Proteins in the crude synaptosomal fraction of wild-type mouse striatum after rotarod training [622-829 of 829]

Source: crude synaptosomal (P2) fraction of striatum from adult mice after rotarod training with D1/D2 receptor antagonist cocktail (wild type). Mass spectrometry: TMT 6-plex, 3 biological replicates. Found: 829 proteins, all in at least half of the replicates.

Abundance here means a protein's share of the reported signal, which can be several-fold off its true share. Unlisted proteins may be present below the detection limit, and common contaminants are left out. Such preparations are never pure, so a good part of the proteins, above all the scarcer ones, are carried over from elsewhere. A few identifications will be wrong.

| rank | gene name | protein | amount (ppm) | detected in | annotated in |
| --- | --- | --- | --- | --- | --- |
| 622 | Ociad2 | OCIA domain-containing protein 2 | 210 | 3/3 | endosome and mitochondrion |
| 623 | Pabpc1 | Polyadenylate-binding protein 1 | 210 | 2/3 | cytoplasm and stress granule |
| 624 | Prkcsh | Glucosidase 2 subunit beta | 210 | 3/3 | endoplasmic reticulum |
| 625 | Mff | Mitochondrial fission factor | 210 | 3/3 | mitochondrion and peroxisome |
| 626 | Uqcrb | Cytochrome b-c1 complex subunit 7 | 210 | 2/3 | mitochondrion |
| 627 | Atp2b4 | Plasma membrane calcium-transporting ATPase 4 | 210 | 2/3 | membrane and cell projection |
| 628 | Mtarc2 | Mitochondrial amidoxime reducing component 2 | 210 | 3/3 | mitochondrion and peroxisome |
| 629 | Mark2 | Serine/threonine-protein kinase MARK2 | 210 | 2/3 | cell membrane and lateral cell membrane |
| 630 | Rmdn3 | Regulator of microtubule dynamics protein 3 | 210 | 3/3 | mitochondrion and cytoplasm |
| 631 | Fyn | Tyrosine-protein kinase Fyn | 210 | 3/3 | cytoplasm and nucleus |
| 632 | Rps8 | Small ribosomal subunit protein eS8 | 210 | 2/3 | cytoplasm and membrane |
| 633 | Ptpn5 | Tyrosine-protein phosphatase non-receptor type 5 | 210 | 2/3 | endoplasmic reticulum and cytoplasm |
| 634 | Kcnj10 | ATP-sensitive inward rectifier potassium channel 10 | 200 | 3/3 | membrane and basolateral cell membrane |
| 635 | Nsfl1c | NSFL1 cofactor p47 | 200 | 3/3 | nucleus and Golgi |
| 636 | Bcan | Brevican core protein | 200 | 3/3 | secreted and extracellular space |
| 637 | Ndufb7 | NADH dehydrogenase [ubiquinone] 1 beta subcomplex subunit 7 | 200 | 2/3 | mitochondrion |
| 638 | Acaa2 | 3-ketoacyl-CoA thiolase, mitochondrial | 200 | 3/3 | mitochondrion |
| 639 | Ppib | Peptidyl-prolyl cis-trans isomerase B | 200 | 3/3 | endoplasmic reticulum and melanosome |
| 640 | Rps16 | Small ribosomal subunit protein uS9 | 200 | 2/3 | cytoplasm and nucleus |
| 641 | Nherf1 | Na(+)/H(+) exchange regulatory cofactor NHE-RF1 | 200 | 3/3 | cytoplasm and apical cell membrane |
| 642 | Etfdh | Electron transfer flavoprotein-ubiquinone oxidoreductase, mitochondrial | 200 | 3/3 | mitochondrion |
| 643 | Hprt1 | Hypoxanthine-guanine phosphoribosyltransferase | 200 | 2/3 | cytoplasm |
| 644 | Ndufa5 | NADH dehydrogenase [ubiquinone] 1 alpha subcomplex subunit 5 | 200 | 2/3 | mitochondrion |
| 645 | Homer1 | Homer protein homolog 1 | 200 | 2/3 | cytoplasm and postsynaptic density |
| 646 | Atad3a | ATPase family AAA domain-containing protein 3A | 200 | 3/3 | mitochondrion |
| 647 | Septin2 | Septin-2 | 200 | 2/3 | cytoplasm and cytoskeleton |
| 648 | Cox7b | Cytochrome c oxidase subunit 7B, mitochondrial | 190 | 2/3 | mitochondrion |
| 649 | Cd82 | CD82 antigen | 190 | 2/3 | cell membrane and cytoplasmic vesicle |
| 650 | Rab10 | Ras-related protein Rab-10 | 190 | 3/3 | cytoplasmic vesicle membrane and Golgi |
| 651 | Rab6b | Ras-related protein Rab-6B | 190 | 3/3 | Golgi and endoplasmic reticulum |
| 652 | Gpd1 | Glycerol-3-phosphate dehydrogenase [NAD(+)], cytoplasmic | 190 | 2/3 | cytoplasm |
| 653 | Bsg | Basigin | 190 | 2/3 | cell membrane and photoreceptor inner segment |
| 654 | Cct5 | T-complex protein 1 subunit epsilon | 190 | 2/3 | cytoplasm and cytoskeleton |
| 655 | Epdr1 | Mammalian ependymin-related protein 1 | 190 | 2/3 | lysosome and secreted |
| 656 | Akap5 | A-kinase anchor protein 5 | 190 | 2/3 | postsynaptic recycling endosome membrane and cell projection |
| 657 | Wars1 | Tryptophan--tRNA ligase, cytoplasmic | 190 | 3/3 | cytoplasm |
| 658 | Mgll | Monoglyceride lipase | 190 | 3/3 | cytoplasm and cytosol |
| 659 | Capn2 | Calpain-2 catalytic subunit | 190 | 2/3 | cytoplasm and cell membrane |
| 660 | Actn2 | Alpha-actinin-2 | 190 | 2/3 | cytoplasm and myofibril |
| 661 | Cask | Peripheral plasma membrane protein CASK | 190 | 2/3 | nucleus and cytoplasm |
| 662 | Kiaa0513 | Uncharacterized protein KIAA0513 | 180 | 2/3 |  |
| 663 | Prps1/Prps2 | Ribose-phosphate pyrophosphokinase 1 | 180 | 2/3 |  |
| 664 | Csnk2a2 | Casein kinase II subunit alpha' | 180 | 2/3 | nucleus and cytoplasm |
| 665 | Negr1 | Neuronal growth regulator 1 | 180 | 3/3 | cell membrane |
| 666 | Hras | GTPase HRas | 180 | 3/3 | cell membrane and Golgi |
| 667 | Gars1 | Glycine--tRNA ligase | 180 | 2/3 | cytoplasm and mitochondrion |
| 668 | Prxl2a | Peroxiredoxin-like 2A | 180 | 3/3 | cytoplasm and secreted |
| 669 | Rps6 | Small ribosomal subunit protein eS6 | 170 | 2/3 | cytoplasm and nucleus |
| 670 | Kcnab2 | Voltage-gated potassium channel subunit beta-2 | 170 | 2/3 | cytoplasm and membrane |
| 671 | Pfkl | ATP-dependent 6-phosphofructokinase, liver type | 170 | 3/3 | cytoplasm |
| 672 | Pi4ka | Phosphatidylinositol 4-kinase alpha | 170 | 3/3 | cytoplasm and cell membrane |
| 673 | Cox5a | Cytochrome c oxidase subunit 5A, mitochondrial | 170 | 3/3 | mitochondrion |
| 674 | Slc6a3 | Sodium-dependent dopamine transporter | 170 | 2/3 | cell membrane and cell projection |
| 675 | Ctnnd2 | Catenin delta-2 | 170 | 2/3 | nucleus and cell junction |
| 676 | Rpl23a | Large ribosomal subunit protein uL23 | 170 | 2/3 | cytoplasm and nucleus |
| 677 | Gnai1/Gnai3 | Guanine nucleotide-binding protein G(i) subunit alpha-1 | 170 | 3/3 | nucleus and cytoplasm |
| 678 | Rgs7 | Regulator of G-protein signaling 7 | 160 | 3/3 | cytoplasm and cytosol |
| 679 | Rab5a | Ras-related protein Rab-5A | 160 | 3/3 | cell membrane and early endosome membrane |
| 680 | Rpl4 | Large ribosomal subunit protein uL4 | 160 | 3/3 | cytoplasm |
| 681 | Arf5 | ADP-ribosylation factor 5 | 160 | 3/3 | Golgi and cytoplasm |
| 682 | Gdap1 | Ganglioside-induced differentiation-associated protein 1 | 160 | 2/3 | mitochondrion and cytoplasm |
| 683 | Grm5 | Metabotropic glutamate receptor 5 | 160 | 2/3 | cell membrane |
| 684 | Decr1 | 2,4-dienoyl-CoA reductase [(3E)-enoyl-CoA-producing], mitochondrial | 160 | 2/3 | mitochondrion |
| 685 | Hadhb | Trifunctional enzyme subunit beta, mitochondrial | 160 | 3/3 | mitochondrion and endoplasmic reticulum |
| 686 | Atl1 | Atlastin-1 | 160 | 3/3 | endoplasmic reticulum and Golgi |
| 687 | Dlg2 | Disks large homolog 2 | 150 | 3/3 | cell membrane and postsynaptic density |
| 688 | Rap2a | Ras-related protein Rap-2a | 150 | 3/3 | midbody and cell projection |
| 689 | Map2k4 | Dual specificity mitogen-activated protein kinase kinase 4 | 150 | 2/3 | cytoplasm and nucleus |
| 690 | Gpx4 | Phospholipid hydroperoxide glutathione peroxidase GPX4 | 150 | 3/3 | mitochondrion and cytoplasm |
| 691 | Pafah1b1 | Platelet-activating factor acetylhydrolase IB subunit beta | 150 | 2/3 | cytoplasm and cytoskeleton |
| 692 | Actn4 | Alpha-actinin-4 | 150 | 3/3 | nucleus and cytoplasm |
| 693 | Atp5mg | ATP synthase F(0) complex subunit g, mitochondrial | 150 | 3/3 | mitochondrion |
| 694 | C1qbp | Complement component 1 Q subcomponent-binding protein, mitochondrial | 150 | 2/3 | mitochondrion and nucleus |
| 695 | Ptges2 | Prostaglandin E synthase 2 | 150 | 3/3 | Golgi and nucleus |
| 696 | Sh3bgrl3 | SH3 domain-binding glutamic acid-rich-like protein 3 | 150 | 3/3 | cytoplasm and cytosol |
| 697 | Mapre3 | Microtubule-associated protein RP/EB family member 3 | 140 | 2/3 | cytoplasm and cytoskeleton |
| 698 | Camk2d | Calcium/calmodulin-dependent protein kinase type II subunit delta | 140 | 2/3 | cell membrane and sarcolemma |
| 699 | Npepps | Puromycin-sensitive aminopeptidase | 140 | 2/3 | cytoplasm and cytosol |
| 700 | Slc32a1 | Vesicular inhibitory amino acid transporter | 140 | 2/3 | cytoplasmic vesicle membrane and presynapse |
| 701 | Erp44 | Endoplasmic reticulum resident protein 44 | 140 | 2/3 | endoplasmic reticulum |
| 702 | Pcmt1 | Protein-L-isoaspartate(D-aspartate) O-methyltransferase | 140 | 2/3 | cytoplasm and cytosol |
| 703 | Myl12b/Myl9 | Myosin regulatory light chain 12B | 140 | 3/3 |  |
| 704 | Eef1b | Elongation factor 1-beta | 140 | 2/3 |  |
| 705 | Dnpep | Aspartyl aminopeptidase | 140 | 3/3 | cytoplasm |
| 706 | Rpl8 | Large ribosomal subunit protein uL2 | 140 | 3/3 | cytoplasm |
| 707 | Ppp3r1 | Calcineurin subunit B type 1 | 140 | 3/3 | cytoplasm and cytosol |
| 708 | Rab35 | Ras-related protein Rab-35 | 130 | 3/3 | cell membrane and membrane |
| 709 | Rps3 | Small ribosomal subunit protein uS3 | 130 | 2/3 | cytoplasm and nucleus |
| 710 | St13 | Hsc70-interacting protein | 130 | 2/3 | cytoplasm |
| 711 | Rps17 | Small ribosomal subunit protein eS17 | 130 | 3/3 | cytoplasm and nucleus |
| 712 | Cadm1 | Cell adhesion molecule 1 | 130 | 2/3 | cell membrane and synaptic cell membrane |
| 713 | Rpl31 | Large ribosomal subunit protein eL31 | 130 | 3/3 | cytoplasm |
| 714 | Ccny | Cyclin-Y | 130 | 3/3 | cell membrane |
| 715 | Ndufs4 | NADH dehydrogenase [ubiquinone] iron-sulfur protein 4, mitochondrial | 130 | 3/3 | mitochondrion |
| 716 | Ap3b2 | AP-3 complex subunit beta-2 | 130 | 3/3 | cytoplasmic vesicle and clathrin-coated vesicle membrane |
| 717 | Pcca | Propionyl-CoA carboxylase alpha chain, mitochondrial | 120 | 2/3 | mitochondrion |
| 718 | Rtn3 | Reticulon-3 | 120 | 2/3 | endoplasmic reticulum and Golgi |
| 719 | Arpc4 | Actin-related protein 2/3 complex subunit 4 | 120 | 3/3 | cytoplasm and cytoskeleton |
| 720 | Stim1 | Stromal interaction molecule 1 | 120 | 2/3 | cell membrane and endoplasmic reticulum |
| 721 | Pdxp | Chronophin | 120 | 3/3 | cytoplasm and cytosol |
| 722 | Cox6a1 | Cytochrome c oxidase subunit 6A1, mitochondrial | 120 | 3/3 | mitochondrion |
| 723 | Dync1li1 | Cytoplasmic dynein 1 light intermediate chain 1 | 120 | 3/3 | cytoplasm and chromosome |
| 724 | Rps11 | Small ribosomal subunit protein uS17 | 120 | 2/3 | cytoplasm and nucleus |
| 725 | Astn1 | Astrotactin-1 | 120 | 3/3 | cell membrane and perikaryon |
| 726 | Hmgcl | Hydroxymethylglutaryl-CoA lyase, mitochondrial | 110 | 2/3 | mitochondrion and peroxisome |
| 727 | Dtd1 | D-aminoacyl-tRNA deacylase 1 | 110 | 3/3 | nucleus and cytoplasm |
| 728 | Rab21 | Ras-related protein Rab-21 | 110 | 2/3 | endoplasmic reticulum and Golgi |
| 729 | Nlgn3 | Neuroligin-3 | 110 | 2/3 | cell membrane and synapse |
| 730 | Uqcrh | Cytochrome b-c1 complex subunit 6, mitochondrial | 110 | 3/3 | mitochondrion |
| 731 | Ttyh1 | Protein tweety homolog 1 | 110 | 2/3 | cell membrane |
| 732 | Psmb7 | Proteasome subunit beta type-7 | 110 | 2/3 | cytoplasm and nucleus |
| 733 | Mtco1 | Cytochrome c oxidase subunit 1 | 110 | 2/3 | mitochondrion |
| 734 | Mtnd5 | NADH-ubiquinone oxidoreductase chain 5 | 110 | 2/3 | mitochondrion |
| 735 | Lxn | Latexin | 110 | 2/3 | cytoplasm |
| 736 | Ube2l3 | Ubiquitin-conjugating enzyme E2 L3 | 100 | 2/3 | nucleus and cytoplasm |
| 737 | Ddx3y/D1Pas1/Ddx3x | ATP-dependent RNA helicase DDX3Y | 100 | 3/3 | cytoplasm and nucleus |
| 738 | Ppp5c | Serine/threonine-protein phosphatase 5 | 100 | 2/3 | nucleus and cytoplasm |
| 739 | Sult4a1 | Sulfotransferase 4A1 | 100 | 2/3 | cytoplasm |
| 740 | Aldh1b1 | Aldehyde dehydrogenase X, mitochondrial | 100 | 3/3 | mitochondrion |
| 741 | Nlgn2 | Neuroligin-2 | 100 | 2/3 | cell membrane and postsynaptic cell membrane |
| 742 | Kif2a | Kinesin-like protein KIF2A | 99 | 2/3 | cytoplasm and cytoskeleton |
| 743 | Mtatp8 | ATP synthase F(0) complex subunit 8 | 99 | 3/3 | mitochondrion |
| 744 | Atp6ap1 | V-type proton ATPase subunit S1 | 96 | 3/3 | endoplasmic reticulum and cytoplasmic vesicle |
| 745 | Ndufb3 | NADH dehydrogenase [ubiquinone] 1 beta subcomplex subunit 3 | 92 | 3/3 | mitochondrion |
| 746 | Plpp3 | Phospholipid phosphatase 3 | 91 | 2/3 | cell membrane and basolateral cell membrane |
| 747 | Ncald | Neurocalcin-delta | 90 | 2/3 |  |
| 748 | Enpp6 | Glycerophosphocholine cholinephosphodiesterase ENPP6 | 90 | 2/3 | cell membrane |
| 749 | Dbt | Lipoamide acyltransferase component of branched-chain alpha-keto acid dehydrogenase complex, mitochondrial | 90 | 2/3 | mitochondrion |
| 750 | Lonp1 | Lon protease homolog, mitochondrial | 90 | 2/3 | mitochondrion |
| 751 | Tubb6 | Tubulin beta-6 chain | 90 | 3/3 | cytoplasm and cytoskeleton |
| 752 | Phgdh | D-3-phosphoglycerate dehydrogenase | 89 | 2/3 |  |
| 753 | Qdpr | Dihydropteridine reductase | 89 | 2/3 |  |
| 754 | Lingo1 | Leucine-rich repeat and immunoglobulin-like domain-containing nogo receptor-interacting protein 1 | 88 | 2/3 | cell membrane |
| 755 | Grm3 | Metabotropic glutamate receptor 3 | 86 | 2/3 | cell membrane |
| 756 | Cbr1 | Carbonyl reductase [NADPH] 1 | 85 | 2/3 | cytoplasm |
| 757 | Gphn | Gephyrin | 84 | 3/3 | postsynaptic cell membrane and cell membrane |
| 758 | Tmed10 | Transmembrane emp24 domain-containing protein 10 | 84 | 2/3 | endoplasmic reticulum and Golgi |
| 759 | Gabbr1 | Gamma-aminobutyric acid type B receptor subunit 1 | 83 | 2/3 | cell membrane and postsynaptic cell membrane |
| 760 | Brsk1 | Serine/threonine-protein kinase BRSK1 | 81 | 2/3 | cytoplasm and nucleus |
| 761 | Arhgap1 | Rho GTPase-activating protein 1 | 81 | 2/3 | cytoplasm |
| 762 | Hist1h2bp/H2bc12/H2bc4/… | Histone H2B type 1-P | 80 | 3/3 | nucleus and chromosome |
| 763 | Tpt1 | Translationally-controlled tumor protein | 79 | 2/3 | cytoplasm |
| 764 | Hapln4 | Hyaluronan and proteoglycan link protein 4 | 79 | 2/3 | secreted and extracellular space |
| 765 | Sh3glb2 | Endophilin-B2 | 78 | 2/3 | cytoplasm |
| 766 | Psma5 | Proteasome subunit alpha type-5 | 77 | 3/3 | cytoplasm and nucleus |
| 767 | Psmc5 | 26S proteasome regulatory subunit 8 | 77 | 2/3 | cytoplasm and nucleus |
| 768 | Pafah1b2 | Platelet-activating factor acetylhydrolase IB subunit alpha2 | 77 | 3/3 | cytoplasm |
| 769 | Ehd3 | EH domain-containing protein 3 | 76 | 2/3 | recycling endosome membrane and cell membrane |
| 770 | Smpd3 | Sphingomyelin phosphodiesterase 3 | 74 | 3/3 | Golgi and cell membrane |
| 771 | Ndufs6 | NADH dehydrogenase [ubiquinone] iron-sulfur protein 6, mitochondrial | 73 | 2/3 | mitochondrion |
| 772 | Cacna2d3 | Voltage-dependent calcium channel subunit alpha-2/delta-3 | 73 | 3/3 | membrane |
| 773 | Gad1 | Glutamate decarboxylase 1 | 72 | 2/3 |  |
| 774 | Mfn2/Mfn1 | Mitofusin-2 | 70 | 2/3 | mitochondrion |
| 775 | Ctbp1 | C-terminal-binding protein 1 | 69 | 3/3 | cytoplasm and nucleus |
| 776 | Psmc3 | 26S proteasome regulatory subunit 6A | 69 | 2/3 | cytoplasm and nucleus |
| 777 | Penk | Proenkephalin-A | 68 | 2/3 | cytoplasmic vesicle and secretory vesicle |
| 778 | Dpp10 | Inactive dipeptidyl peptidase 10 | 68 | 2/3 | cell membrane |
| 779 | Eif5a/Eif5a2 | Eukaryotic translation initiation factor 5A-1 | 67 | 2/3 | cytoplasm and nucleus |
| 780 | Gsta4 | Glutathione S-transferase A4 | 67 | 3/3 | cytoplasm |
| 781 | Rpn2 | Dolichyl-diphosphooligosaccharide--protein glycosyltransferase subunit 2 | 66 | 2/3 | endoplasmic reticulum |
| 782 | Ndufb4 | NADH dehydrogenase [ubiquinone] 1 beta subcomplex subunit 4 | 65 | 2/3 | mitochondrion |
| 783 | Ganab | Neutral alpha-glucosidase AB | 64 | 2/3 | endoplasmic reticulum and Golgi |
| 784 | Tom1l2 | TOM1-like protein 2 | 64 | 3/3 |  |
| 785 | Cyrib | CYFIP-related Rac1 interactor B | 63 | 2/3 | membrane and mitochondrion |
| 786 | Cttn | Src substrate cortactin | 63 | 2/3 | cytoplasm and cytoskeleton |
| 787 | Ncan | Neurocan core protein | 62 | 2/3 | secreted |
| 788 | Eci1 | Enoyl-CoA delta isomerase 1, mitochondrial | 62 | 2/3 | mitochondrion |
| 789 | Armc10 | Armadillo repeat-containing protein 10 | 61 | 2/3 | endoplasmic reticulum and mitochondrion |
| 790 | Inpp4a | Inositol polyphosphate-4-phosphatase type I A | 60 | 3/3 | early endosome membrane and recycling endosome membrane |
| 791 | Mapre2 | Microtubule-associated protein RP/EB family member 2 | 59 | 3/3 | cytoplasm and cytoskeleton |
| 792 | Ppp3cb | Serine/threonine-protein phosphatase 2B catalytic subunit beta isoform | 58 | 2/3 | cytoplasm |
| 793 | Synj2bp | Synaptojanin-2-binding protein | 57 | 2/3 | mitochondrion and cytoplasm |
| 794 | Myo18a | Unconventional myosin-XVIIIa | 55 | 2/3 | Golgi and cytoplasm |
| 795 | Th | Tyrosine 3-monooxygenase | 55 | 3/3 | cytoplasm and perinuclear region |
| 796 | Cntnap1 | Contactin-associated protein 1 | 54 | 2/3 | membrane and cell junction |
| 797 | Bcs1l | Mitochondrial chaperone BCS1 | 54 | 2/3 | mitochondrion |
| 798 | Ggt7 | Glutathione hydrolase 7 | 53 | 3/3 | membrane |
| 799 | Ptpa | Serine/threonine-protein phosphatase 2A activator | 53 | 2/3 | cytoplasm and nucleus |
| 800 | Ndrg1 | Protein NDRG1 | 53 | 2/3 | cytoplasm and cytosol |
| 801 | Pea15 | Astrocytic phosphoprotein PEA-15 | 50 | 2/3 | cytoplasm |
| 802 | Acadsb | Short/branched chain specific acyl-CoA dehydrogenase, mitochondrial | 49 | 2/3 | mitochondrion |
| 803 | Cadm2 | Cell adhesion molecule 2 | 49 | 3/3 | cell membrane and synapse |
| 804 | Me1 | NADP-dependent malic enzyme | 48 | 3/3 | cytoplasm |
| 805 | Akr1a1 | Aldo-keto reductase family 1 member A1 | 47 | 2/3 | cytoplasm and cytosol |
| 806 | Esd | S-formylglutathione hydrolase | 47 | 2/3 | cytoplasm and cytoplasmic vesicle |
| 807 | Adcy5 | Adenylate cyclase type 5 | 46 | 2/3 | cell membrane and cell projection |
| 808 | Apmap | Adipocyte plasma membrane-associated protein | 45 | 2/3 | membrane |
| 809 | Ipo5 | Importin-5 | 43 | 2/3 | cytoplasm and nucleus |
| 810 | Rps9 | Small ribosomal subunit protein uS4 | 43 | 2/3 | cytoplasm and nucleus |
| 811 | Kif1a | Kinesin-like protein KIF1A | 43 | 2/3 | cytoplasm and cytoskeleton |
| 812 | Rps18 | Small ribosomal subunit protein uS13 | 43 | 2/3 | cytoplasm |
| 813 | Slc6a1 | Sodium- and chloride-dependent GABA transporter 1 | 42 | 2/3 | cell membrane and presynapse |
| 814 | Ap1b1 | AP-1 complex subunit beta-1 | 41 | 2/3 | cytoplasmic vesicle and clathrin-coated vesicle membrane |
| 815 | Mpc1 | Mitochondrial pyruvate carrier 1 | 41 | 3/3 | mitochondrion |
| 816 | Rpl17 | Large ribosomal subunit protein uL22 | 39 | 3/3 | cytoplasm |
| 817 | Wasf1 | Actin-binding protein WASF1 | 37 | 2/3 | cytoplasm and cytoskeleton |
| 818 | Adcy9 | Adenylate cyclase type 9 | 36 | 3/3 | cell membrane |
| 819 | Hint1 | Adenosine 5'-monophosphoramidase HINT1 | 33 | 2/3 | cytoplasm and nucleus |
| 820 | Slc4a8 | Electroneutral sodium bicarbonate exchanger 1 | 33 | 2/3 | cell membrane and apical cell membrane |
| 821 | Lancl1 | Glutathione S-transferase LANCL1 | 30 | 2/3 | cytoplasm and cell membrane |
| 822 | Entpd2 | Ectonucleoside triphosphate diphosphohydrolase 2 | 28 | 2/3 | cell membrane |
| 823 | Rab3c | Ras-related protein Rab-3C | 25 | 2/3 | cell membrane |
| 824 | Phyhip | Phytanoyl-CoA hydroxylase-interacting protein | 25 | 2/3 |  |
| 825 | Atp9a/Atp9b | Probable phospholipid-transporting ATPase IIA | 23 | 2/3 | early endosome membrane and recycling endosome membrane |
| 826 | Rpl6 | Large ribosomal subunit protein eL6 | 22 | 2/3 | cytoplasm and cytosol |
| 827 | Mcu | Calcium uniporter protein, mitochondrial | 18 | 2/3 | mitochondrion |
| 828 | Ppp2r5c | Serine/threonine-protein phosphatase 2A 56 kDa regulatory subunit gamma isoform | 15 | 2/3 | nucleus and chromosome |
| 829 | Tmx4 | Thioredoxin-related transmembrane protein 4 | 9.9 | 2/3 | nucleus and endoplasmic reticulum |